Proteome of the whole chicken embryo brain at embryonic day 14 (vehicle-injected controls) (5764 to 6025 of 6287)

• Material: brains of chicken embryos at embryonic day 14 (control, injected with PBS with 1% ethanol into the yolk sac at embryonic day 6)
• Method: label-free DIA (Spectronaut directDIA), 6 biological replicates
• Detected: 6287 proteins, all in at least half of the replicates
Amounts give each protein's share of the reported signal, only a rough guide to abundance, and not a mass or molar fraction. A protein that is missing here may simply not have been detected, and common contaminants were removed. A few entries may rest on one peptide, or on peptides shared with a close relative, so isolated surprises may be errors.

MPHOSPH10 (U3 small nucleolar ribonucleoprotein protein MPP10): 4.8 ppm; SNIP1 (Smad nuclear interacting protein 1): 4.8 ppm; FAM63A (Ubiquitin carboxyl-terminal hydrolase): 4.8 ppm; TGFB2 (Transforming growth factor beta-2 proprotein): 4.8 ppm; MLST8 (Target of rapamycin complex subunit lst8): 4.7 ppm; PCMT1L (Protein-L-isoaspartate O-methyltransferase): 4.7 ppm; A0A8V1ADL2 (Zinc finger protein 777): 4.7 ppm; SLC25A32 (Solute carrier family 25 member 32): 4.7 ppm; GPAM (Glycerol-3-phosphate acyltransferase 1, mitochondrial): 4.7 ppm; SNAP47 (Synaptosomal-associated protein 47): 4.7 ppm; C7orf26 (Integrator complex subunit 15): 4.7 ppm; RMND5A (RING-type E3 ubiquitin transferase): 4.7 ppm; PADI3 (protein-arginine deiminase): 4.7 ppm; ELOVL5 (Elongation of very long chain fatty acids protein 5): 4.7 ppm; SENP7 (Thioredoxin like 4B): 4.7 ppm; DNAJB2 (DnaJ heat shock protein family (Hsp40) member B2): 4.7 ppm; NUP210 (Nucleoporin 210): 4.7 ppm; SH2D3C (SH2 domain containing 3C): 4.6 ppm; CBX8 (Chromobox 8): 4.6 ppm; DNAJC16 (DnaJ homolog subfamily C member 16): 4.6 ppm; RPF2 (Ribosome production factor 2 homolog): 4.6 ppm; CDKN1B (Cyclin dependent kinase inhibitor 1B): 4.6 ppm; ENPP4 (Ectonucleotide pyrophosphatase/phosphodiesterase 4 (putative)): 4.6 ppm; NAGLU (N-acetyl-alpha-glucosaminidase): 4.6 ppm; SIRT1 (Sirtuin 1): 4.6 ppm; STAMBP (STAM binding protein): 4.6 ppm; RASGRF1 (Ras protein specific guanine nucleotide releasing factor 1): 4.6 ppm.
A2ML4 (Alpha-2-macroglobulin-like protein 1): 4.6 ppm; OTUD4 (ubiquitinyl hydrolase 1): 4.5 ppm; PLEKHA6 (Pleckstrin homology domain containing A6): 4.5 ppm; MIGA1 (Mitoguardin 1): 4.5 ppm; SLC4A8 (Anion exchange protein): 4.5 ppm; NEK1 (NIMA related kinase 1): 4.5 ppm; RNF185 (E3 ubiquitin-protein ligase RNF185): 4.5 ppm; TRMT2A (tRNA (uracil(54)-C(5))-methyltransferase): 4.5 ppm; TXNDC15 (Thioredoxin domain containing 15): 4.4 ppm; SMPD4 (Sphingomyelin phosphodiesterase 4): 4.4 ppm; NEDD4 (E3 ubiquitin-protein ligase): 4.4 ppm; NPVF (Neuropeptide VF): 4.4 ppm; CEP131 (Centrosomal protein 131): 4.4 ppm; PTP4A3 (Protein tyrosine phosphatase 4A3): 4.4 ppm; LOC100858814 (Phosphoribosyltransferase domain-containing protein): 4.4 ppm; DDRGK1 (DDRGK domain-containing protein 1): 4.4 ppm; POU3F3 (POU domain protein): 4.3 ppm; C1orf21 (Chromosome 1 open reading frame 21): 4.3 ppm; FAM114A1 (Family with sequence similarity 114 member A1): 4.3 ppm; TJP2 (Tight junction protein 2): 4.3 ppm; RMND1 (Required for meiotic nuclear division 1 homolog): 4.3 ppm; VPS72 (Vacuolar protein sorting-associated protein 72 homolog): 4.3 ppm; GPN3 (GPN-loop GTPase 3): 4.3 ppm; BRD9 (Bromodomain containing 9): 4.3 ppm; LIMD1 (LIM domain containing 1): 4.3 ppm; LOC107050768 (Histone-lysine N-methyltransferase SETD1A): 4.3 ppm; ATG12 (Ubiquitin-like protein ATG12): 4.3 ppm.
TOE1 (Target of EGR1, exonuclease): 4.3 ppm; TMCC2 (Transmembrane and coiled-coil domain family 2): 4.3 ppm; NADSYN1 (Glutamine-dependent NAD(+) synthetase): 4.3 ppm; DAPK1 (non-specific serine/threonine protein kinase): 4.3 ppm; DENND1A (DENN domain containing 1A): 4.3 ppm; MED8 (Mediator of RNA polymerase II transcription subunit 8): 4.3 ppm; A0A8V0XAD3 (Ig-like domain-containing protein): 4.2 ppm; WHSC1 (Nuclear receptor binding SET domain protein 2): 4.2 ppm; ILDR2 (Immunoglobulin like domain containing receptor 2): 4.2 ppm; HIGD1C (HIG1 hypoxia inducible domain family member 1C): 4.2 ppm; FAM76A (Protein FAM76A): 4.2 ppm; OCLN (Occludin): 4.2 ppm; CYLD (Ubiquitin carboxyl-terminal hydrolase CYLD): 4.2 ppm; ATP11C (Phospholipid-transporting ATPase): 4.2 ppm; FAM105A (Family with sequence similarity 105 member A): 4.2 ppm; BTRC (Beta-transducin repeat containing E3 ubiquitin protein ligase): 4.2 ppm; MAP3K12 (Mitogen-activated protein kinase kinase kinase): 4.2 ppm; TBL3 (Transducin beta like 3): 4.2 ppm; CYB5D2 (Cytochrome b5 domain containing 2): 4.2 ppm; A0A8V0ZKV0 (THAP-type domain-containing protein): 4.2 ppm; AATF (Protein AATF): 4.2 ppm; SELENOP2 (Selenoprotein P2): 4.2 ppm; DCBLD1 (Discoidin, CUB and LCCL domain containing 1): 4.2 ppm; WAPL (WAPL cohesin release factor): 4.1 ppm; MLLT1 (MLLT1 super elongation complex subunit): 4.1 ppm; ANKRD13C (Ankyrin repeat domain 13C): 4.1 ppm; EBNA1BP2 (EBNA1 binding protein 2): 4.1 ppm.
TMUB1 (Transmembrane and ubiquitin like domain containing 1): 4.1 ppm; GMNC (Geminin coiled-coil domain containing): 4.1 ppm; RALGAPA2 (Ral GTPase activating protein catalytic subunit alpha 2): 4.1 ppm; GTF2H1 (Ral transcription factor IIH subunit 1): 4.1 ppm; ALG8 (Alpha-1,3-glucosyltransferase): 4.1 ppm; NEK9 (NIMA related kinase 9): 4.1 ppm; RIC3 (RIC3 acetylcholine receptor chaperone): 4.1 ppm; C9orf72 (C9orf72-SMCR8 complex subunit): 4.1 ppm; DCUN1D3 (Defective in cullin neddylation 1 domain containing 3): 4.1 ppm; MEF2C (Myocyte enhancer factor 2C): 4.1 ppm; COBL (Cordon-bleu WH2 repeat protein): 4.1 ppm; TMEM229B (Transmembrane protein 229B): 4.1 ppm; ERBB2 (Receptor protein-tyrosine kinase): 4.1 ppm; TMEM209 (Transmembrane protein 209): 4.1 ppm; HCN4 (Hyperpolarization activated cyclic nucleotide gated potassium channel 4): 4 ppm; GNG4 (Guanine nucleotide-binding protein subunit gamma): 4 ppm; ARHGAP10 (Rho GTPase activating protein 10): 4 ppm; ARHGEF18 (Rho/Rac guanine nucleotide exchange factor 18): 4 ppm; C2H8orf82 (Chromosome 8 open reading frame 82): 4 ppm; LOC121108224 (BHLH domain-containing protein): 4 ppm; WWP2 (E3 ubiquitin-protein ligase): 4 ppm; A0A8V0ZDY0 (RRM domain-containing protein): 4 ppm; CHRNA7 (Neuronal acetylcholine receptor subunit alpha-7): 4 ppm; TBC1D19 (TBC1 domain family member 19): 4 ppm; LOC101748153 (Laminin subunit beta-2): 3.9 ppm; ITGB5 (Integrin beta): 3.9 ppm; A0A8V1ACL2 (Guanylate kinase 1): 3.9 ppm.
KAT7 (histone acetyltransferase): 3.9 ppm; GRIK3 (Glutamate receptor): 3.9 ppm; BRINP3 (BMP/retinoic acid inducible neural specific 3): 3.9 ppm; INTS6L (Integrator complex subunit 6 like): 3.9 ppm; VAV2 (Vav guanine nucleotide exchange factor 2): 3.9 ppm; INTS12 (Integrator complex subunit 12): 3.9 ppm; GPAT4 (Glycerol-3-phosphate acyltransferase 4): 3.9 ppm; TBC1D1 (TBC1 domain family member 1): 3.9 ppm; PRMT9 (Protein arginine methyltransferase 9): 3.9 ppm; P0C915 (Overexpressed in colon carcinoma 1 protein homolog): 3.9 ppm; A0A8V0XVS8 (Amine oxidase domain-containing protein): 3.9 ppm; PLA2G7 (Platelet-activating factor acetylhydrolase): 3.9 ppm; DGKB (Diacylglycerol kinase): 3.8 ppm; FER (Tyrosine-protein kinase): 3.8 ppm; TELO2 (Telomere length regulation protein TEL2 homolog): 3.8 ppm; MAP7 (Ensconsin): 3.8 ppm; RBFOX3 (RNA binding protein fox-1 homolog 3): 3.8 ppm; ABL1 (Tyrosine-protein kinase): 3.8 ppm; HYAL2 (Hyaluronidase): 3.8 ppm; GEMIN8 (Gem nuclear organelle associated protein 8): 3.8 ppm; RFC1 (Replication factor C subunit 1): 3.8 ppm; MMRN2 (Multimerin 2): 3.8 ppm; GATB (Glutamyl-tRNA(Gln) amidotransferase subunit B, mitochondrial): 3.8 ppm; SCPEP1 (Carboxypeptidase): 3.8 ppm; SOBP (Sine oculis-binding protein homolog): 3.7 ppm; TRMT11 (tRNA (guanine(10)-N(2))-methyltransferase TRMT11): 3.7 ppm; CDC42EP3 (CDC42 effector protein 3): 3.7 ppm.
PIGX (Phosphatidylinositol-glycan biosynthesis class X protein): 3.7 ppm; MTMR14 (Myotubularin related protein 14): 3.7 ppm; MOCS2 (Molybdopterin synthase catalytic subunit): 3.7 ppm; IFRD1 (Interferon related developmental regulator 1): 3.7 ppm; ZCCHC10 (Zinc finger CCHC-type containing 10): 3.7 ppm; OTX2 (Orthodenticle homeobox 2): 3.7 ppm; SPP2 (Secreted phosphoprotein 24): 3.7 ppm; DENND11 (DENN domain-containing protein 11): 3.7 ppm; MMP2 (72 kDa type IV collagenase): 3.7 ppm; CLP1 (Polyribonucleotide 5'-hydroxyl-kinase Clp1): 3.7 ppm; RUNDC3B (RUN domain-containing protein 3B): 3.7 ppm; BCL9L (BCL9 like): 3.6 ppm; POFUT2 (GDP-fucose protein O-fucosyltransferase 2): 3.6 ppm; GCHFR (GTP cyclohydrolase 1 feedback regulatory protein): 3.6 ppm; CZH18ORF25 (E3 ubiquitin-protein ligase Arkadia N-terminal domain-containing protein): 3.6 ppm; GJD2 (Gap junction protein): 3.6 ppm; PPP4R3B (Serine/threonine-protein phosphatase 4 regulatory subunit 3-like central domain-containing protein): 3.6 ppm; URI1 (URI1 prefoldin like chaperone): 3.6 ppm; ARHGEF1 (Uncharacterized protein): 3.6 ppm; AXL (receptor protein-tyrosine kinase): 3.6 ppm; FUNDC1 (FUN14 domain-containing protein 1): 3.6 ppm; FAM193B (Family with sequence similarity 193 member B): 3.6 ppm; BLOC1S5 (Biogenesis of lysosome-related organelles complex 1 subunit 5): 3.6 ppm; EMILIN2 (Elastin microfibril interfacer 2): 3.6 ppm; ZNF423 (Zinc finger protein 423): 3.6 ppm; RPL29 (60S ribosomal protein L29): 3.6 ppm; IFT81 (Intraflagellar transport 81): 3.5 ppm.
GUCA2B (Guanylate cyclase activator 2B (uroguanylin)): 3.5 ppm; TSEN2 (tRNA-splicing endonuclease subunit Sen2): 3.5 ppm; RMDN2 (Regulator of microtubule dynamics 2): 3.5 ppm; SHPK (Sedoheptulokinase): 3.5 ppm; BCL11A (B-cell CLL/lymphoma 11A): 3.5 ppm; ZNF644 (Zinc finger protein 644): 3.5 ppm; SFXN4 (Sideroflexin 4): 3.5 ppm; ACTG1 (Actin, cytoplasmic 2): 3.5 ppm; MFN1 (Mitofusin 1): 3.5 ppm; BRMS1L (Breast cancer metastasis-suppressor 1-like protein): 3.5 ppm; VPS9D1 (VPS9 domain containing 1): 3.5 ppm; A0A8V0XDT2 (Ig-like domain-containing protein): 3.5 ppm; RNF14 (RBR-type E3 ubiquitin transferase): 3.5 ppm; SMG5 (Nonsense-mediated mRNA decay factor): 3.5 ppm; AVEN (Apoptosis and caspase activation inhibitor): 3.5 ppm; A0A8V0XMV8 (Microtubule associated scaffold protein 2): 3.5 ppm; HCN3 (Cyclic nucleotide-binding domain-containing protein): 3.5 ppm; MAD1L1 (Mitotic arrest deficient 1 like 1): 3.5 ppm; LOC100858386 (Mitogen-activated protein kinase): 3.5 ppm; CHD6 (DNA helicase): 3.4 ppm; ADAL (Adenosine deaminase like): 3.4 ppm; VAV3 (Vav 3 guanine nucleotide exchange factor): 3.4 ppm; CLN6 (Ceroid-lipofuscinosis, neuronal 6, late infantile, variant): 3.4 ppm; FAT4 (FAT atypical cadherin 4): 3.4 ppm; BTBD10 (BTB domain containing 10): 3.4 ppm; ZDHHC6 (Palmitoyltransferase): 3.4 ppm; SETD2 (SET domain containing 2, histone lysine methyltransferase): 3.4 ppm.
IRS4 (Insulin receptor substrate 4): 3.4 ppm; INTS14 (Integrator complex subunit 14): 3.4 ppm; RBM33 (RNA binding motif protein 33): 3.4 ppm; BHLHE22 (Class E basic helix-loop-helix protein 22): 3.4 ppm; PYROXD1 (Pyridine nucleotide-disulfide oxidoreductase domain-containing protein 1): 3.3 ppm; COMMD2 (COMM domain containing 2): 3.3 ppm; PLIN1 (Perilipin 1): 3.3 ppm; BRINP2 (BMP/retinoic acid inducible neural specific 2): 3.3 ppm; DCUN1D4 (DCN1-like protein): 3.3 ppm; A0A8V0XSA0 (Calponin-homology (CH) domain-containing protein): 3.3 ppm; TAF9 (TATA-box binding protein associated factor 9): 3.3 ppm; CETN3 (Centrin 3): 3.3 ppm; SMARCD2 (SWI/SNF related, matrix associated, actin dependent regulator of chromatin, subfamily d, member 2): 3.3 ppm; OVST (Ovostatin): 3.3 ppm; MEA1 (Male-enhanced antigen 1): 3.2 ppm; ZFYVE16 (Zinc finger FYVE domain-containing protein): 3.2 ppm; NT5DC3 (5'-nucleotidase domain containing 3): 3.2 ppm; B3GAT3 (Galactosylgalactosylxylosylprotein 3-beta-glucuronosyltransferase): 3.2 ppm; FOXP1 (Forkhead box protein P1): 3.2 ppm; AMPD3 (AMP deaminase): 3.2 ppm; PHKB (Phosphorylase b kinase regulatory subunit): 3.2 ppm; GOLIM4 (Golgi integral membrane protein 4): 3.2 ppm; TRIP11 (Thyroid hormone receptor interactor 11): 3.2 ppm; ANKRD44 (Serine/threonine-protein phosphatase 6 regulatory ankyrin repeat subunit B): 3.2 ppm; DENND4A (DENN domain containing 4A): 3.2 ppm; RAB40C (RAB40C, member RAS onco family): 3.2 ppm; XKR6 (XK-related protein): 3.1 ppm.
GRK4 (G protein-coupled receptor kinase): 3.1 ppm; LOC121107580 (EF-hand domain-containing protein): 3.1 ppm; SCAP (Sterol regulatory element-binding protein cleavage-activating protein): 3.1 ppm; PRDM11 (PR/SET domain 11): 3.1 ppm; PGM5 (Phosphoglucomutase 5): 3.1 ppm; C4BPM (Complement component 4 binding protein, membrane): 3.1 ppm; MST1 (Macrophage stimulating 1 (hepatocyte growth factor-like)): 3.1 ppm; DERL3 (Derlin): 3.1 ppm; XPA (DNA repair protein complementing XP-A cells homolog): 3.1 ppm; PNISR (PNN interacting serine and arginine rich protein): 3.1 ppm; PDE8A (Phosphodiesterase): 3 ppm; C8orf37 (Cilia- and flagella-associated protein 418): 3 ppm; C19orf60 (Uncharacterized protein): 3 ppm; CSMD1 (CUB and Sushi multiple domains 1): 3 ppm; DDX10 (Probable ATP-dependent RNA helicase DDX10): 3 ppm; DNAL4 (Dynein light chain): 3 ppm; RIPOR2 (Rho family-interacting cell polarization regulator 2): 3 ppm; SLU7 (Pre-mRNA-splicing factor SLU7): 3 ppm; SECISBP2L (SECIS binding protein 2 like): 3 ppm; RALBP1 (RalA binding protein 1): 3 ppm; RCJMB04_5l6 (UPF0669 protein C6orf120 homolog): 3 ppm; KIRREL (Kirre like nephrin family adhesion molecule 1): 3 ppm; KCNT1 (Potassium channel subfamily T member 1): 3 ppm; DHX40 (Activating signal cointegrator 1 complex subunit 3): 3 ppm; RFWD2 (COP1 E3 ubiquitin ligase): 2.9 ppm; IFFO1 (Intermediate filament family orphan 1): 2.9 ppm; PHRF1 (PHD and ring finger domains 1): 2.9 ppm.
DNAAF2 (Protein kintoun): 2.9 ppm; SMYD4 (Protein-lysine N-methyltransferase SMYD4): 2.9 ppm; TADA3 (Transcriptional adaptor 3): 2.9 ppm; TRMT6 (tRNA (adenine(58)-N(1))-methyltransferase non-catalytic subunit TRM6): 2.9 ppm; HLCS (Holocarboxylase synthetase): 2.9 ppm; GCC2 (GRIP and coiled-coil domain containing 2): 2.9 ppm; MCF2L (MCF.2 cell line derived transforming sequence like): 2.9 ppm; DAPK3 (Uncharacterized protein): 2.9 ppm; VHL (VHL disease): 2.9 ppm; SLC7A6 (Solute carrier family 7 member 6): 2.9 ppm; ZIC1 (Zinc finger protein ZIC 1): 2.9 ppm; NUDT5 (Nudix hydrolase 5): 2.9 ppm; RAB34 (RAB34, member RAS oncogene family): 2.9 ppm; SDE2 (Replication stress response regulator SDE2): 2.9 ppm; CECR6 (Transmembrane protein 121B): 2.9 ppm; DTX2 (E3 ubiquitin-protein ligase): 2.9 ppm; LOC426355 (Myb/SANT-like DNA-binding domain-containing protein): 2.9 ppm; A0A8V0Y182 (Ankyrin repeat and sterile alpha motif domain-containing protein 1B): 2.9 ppm; ITGBL1 (Integrin subunit beta like 1): 2.9 ppm.